Auh, Methylglutaconyl-CoA hydratase mitochondrial isoform X1 in Mesocricetus auratus

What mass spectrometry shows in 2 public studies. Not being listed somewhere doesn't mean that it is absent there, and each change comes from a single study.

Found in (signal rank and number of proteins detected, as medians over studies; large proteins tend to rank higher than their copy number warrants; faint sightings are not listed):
• inferior colliculus: no. 450 of 5000 (1 study)
• BHK-21 cells: no. 2900 of 7000 (1 study)

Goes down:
• 4 °C cold exposure vs 37 °C — hamster BHK-21 fibroblast cells — 1.4x (n=4)